Title: PE 18:1_20:4;O2

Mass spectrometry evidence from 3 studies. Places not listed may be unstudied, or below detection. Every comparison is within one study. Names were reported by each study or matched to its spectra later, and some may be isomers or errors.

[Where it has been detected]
• MDA-MB-231 cells (Homo sapiens)	1 study

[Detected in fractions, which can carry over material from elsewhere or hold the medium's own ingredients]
• skeletal muscle, mitochondria (Mus musculus)	1 study

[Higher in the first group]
• 1 µM RSL3 vs DMSO, 2 h [human MDA-MB-231 breast cancer cells]: 2.4x (n=5)
• 1 µM RSL3 vs DMSO, 4 h [human MDA-MB-231 breast cancer cells]: 3.4x (n=3)
• 10 µM RSL3 vs DMSO, 2 h [human MDA-MB-231 breast cancer cells]: 2.9x (n=6)
• 10 µM RSL3 vs DMSO, 4 h [human MDA-MB-231 breast cancer cells]: 2.9x (n=3)
• 1 µM RSL3 vs DMSO, 2 h, in control shRNA cells [human MDA-MB-231 breast cancer cells]: 2x (n=3)
• 1 µM RSL3 (2 h) vs DMSO [human MDA-MB-231 breast cancer cells]: 2.5x (n=6)
• 10 µM RSL3 (2 h) vs DMSO [human MDA-MB-231 breast cancer cells]: 2x (n=3)
• 1 µM compound 1 (2 h) vs DMSO [human MDA-MB-231 breast cancer cells]: 4.6x (n=3)
• 3 µM compound 1 (2 h) vs DMSO [human MDA-MB-231 breast cancer cells]: 6.9x (n=3); this study has 4 more such comparisons

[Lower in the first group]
• Zeb1 knockdown vs control shRNA, DMSO, 2 h [human MDA-MB-231 breast cancer cells]: 30x (n=3)
• Zeb1 knockdown vs control shRNA, 1 µM RSL3, 2 h [human MDA-MB-231 breast cancer cells]: 65x (n=3)
• RSL3 plus ferrostatin-1 vs RSL3 alone, 1 µM RSL3 for 2 h [human MDA-MB-231 breast cancer cells]: 5.3x (n=3)